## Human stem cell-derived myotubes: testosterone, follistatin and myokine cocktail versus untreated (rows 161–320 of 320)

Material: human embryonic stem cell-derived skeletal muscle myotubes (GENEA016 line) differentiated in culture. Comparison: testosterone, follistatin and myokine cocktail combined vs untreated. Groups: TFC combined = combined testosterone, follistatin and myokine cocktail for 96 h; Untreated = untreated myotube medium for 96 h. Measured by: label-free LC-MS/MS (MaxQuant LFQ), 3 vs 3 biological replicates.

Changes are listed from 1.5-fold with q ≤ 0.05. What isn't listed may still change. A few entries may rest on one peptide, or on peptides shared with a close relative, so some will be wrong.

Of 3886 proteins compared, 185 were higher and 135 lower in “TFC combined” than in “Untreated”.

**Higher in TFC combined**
- CHI3L1; 2×
- CPXM1; 2×
- ANKRD1; 2×
- FBLN1; 2×
- HSPB8; 2×
- RYR1/RYR2/RYR3; 2×
- NRAP; 2×
- RBP1; 2×
- MYBPH; 2×
- BCS1L; 1.9×
- GPX7; 1.9×
- FAM162A; 1.9×
- TRIM72; 1.9×
- FADS3; 1.9×
- RTN2; 1.9×
- DPYSL4; 1.9×
- PGM5; 1.9×
- LAMA1/LAMA2; 1.8×
- AGL; 1.8×
- COL6A1; 1.8×
- SORBS1; 1.8×
- LRP4; 1.8×
- NDUFA2; 1.8×
- CDC37L1; 1.8×
- SH3KBP1; 1.8×
- EIF4A2; 1.8×
- TNNT3; 1.8×
- ASAP3; 1.8×
- MANF; 1.8×
- PRMT1; 1.8×
- XIRP1; 1.8×
- ENOPH1; 1.7×
- SYNPO2; 1.7×
- PBXIP1; 1.7×
- KLHL31; 1.7×
- CAMK2G; 1.7×
- ABHD11; 1.7×
- NID1; 1.7×
- MYO18B; 1.7×
- ANXA3; 1.7×
- PYCR1; 1.7×
- ITGA7; 1.7×
- PLCD4; 1.7×
- ACTN2; 1.7×
- UNC45B; 1.7×
- NCDN; 1.7×
- GTPBP1; 1.7×
- HSPG2; 1.7×
- PPP6R2; 1.7×
- CRABP2; 1.7×
- KCTD12/KCTD16; 1.7×
- PRKAA2; 1.7×
- GSTK1; 1.7×
- SPARC; 1.7×
- MT-ND1; 1.7×
- PPP6R1; 1.7×
- ARMC8; 1.6×
- HAGH; 1.6×
- ANXA11; 1.6×
- RETREG3; 1.6×
- CYB5B; 1.6×
- SERPING1; 1.6×
- ISYNA1; 1.6×
- TMOD1/TMOD4; 1.6×
- TGM2; 1.6×
- PFKM; 1.6×
- AK1; 1.6×
- NDUFV2; 1.6×
- PEX11B; 1.6×
- FSTL1; 1.6×
- CACNA2D1; 1.6×
- SLC17A5; 1.6×
- CACNA1S/CACNA1D/CACNA1F/…; 1.6×
- NID2; 1.6×
- ITPR1; 1.6×
- DLD; 1.6×
- MT-CO2; 1.6×
- FREM2; 1.6×
- ETFDH; 1.6×
- CAND2; 1.6×
- TNFAIP2; 1.6×
- COL19A1; 1.6×
- B2M; 1.6×
- GALNT7; 1.6×
- DYSF; 1.6×
- SFRP1; 1.6×
- RFTN1; 1.6×
- ATP1B1; 1.6×
- LMAN1; 1.5×
- LYPLA2; 1.5×
- ARSB/ARSI; 1.5×
- AHCY; 1.5×
- GPD1L; 1.5×
- IDH2; 1.5×
- MYPN; 1.5×
- LMO7; 1.5×
- SLC3A2; 1.5×
- NNT; 1.5×
- SEPTIN5/SEPTIN1; 1.5×
- CYC1; 1.5×
- ALDH9A1; 1.5×
- MYO1E; 1.5×
- MACF1; 1.5×
- NDUFA5; 1.5×
- CYB5R1; 1.5×

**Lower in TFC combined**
- OAS3; 1.7×
- IDI1; 1.7×
- HMGA2; 1.7×
- SRRM2; 1.7×
- MOV10; 1.7×
- MAP1LC3C; 1.7×
- AHNAK2; 1.7×
- NSFL1C; 1.7×
- H3C1/H3-4/H3-5; 1.7×
- RNPS1; 1.6×
- SF3B4; 1.6×
- HMGA1; 1.6×
- MCM5; 1.6×
- RRM1; 1.6×
- MAP3K4; 1.6×
- GBP2; 1.6×
- THEMIS2; 1.6×
- INTS6/INTS6L; 1.6×
- YTHDC1; 1.6×
- SMCHD1; 1.6×
- NUP107; 1.6×
- RPP14; 1.6×
- ANTXR1; 1.6×
- PRP4K; 1.6×
- HDAC1; 1.6×
- SPNS1; 1.6×
- H4C1; 1.6×
- TGFBI; 1.6×
- H2BC21/H2BC3/H2BC17/…; 1.6×
- MMP14/MMP24; 1.6×
- SFSWAP; 1.6×
- EXOSC10; 1.6×
- GDF15; 1.6×
- MCM3; 1.6×
- TOP2B; 1.6×
- NIBAN2; 1.5×
- POGZ; 1.5×
- AQR; 1.5×
- EXOSC1; 1.5×
- TCOF1; 1.5×
- PCNA; 1.5×
- CD2AP; 1.5×
- PDLIM7; 1.5×
- RBM19; 1.5×
- MTMR9; 1.5×
- TNC; 1.5×
- CYP1B1; 1.5×
- NCAPG; 1.5×
- S100A10; 1.5×
- SNRPE; 1.5×
- DDX23; 1.5×
- ABCA1/ABCA7; 1.5×
- SON; 1.5×
- SNRPF; 1.5×
- RPS6KA3/MAST4; 1.5×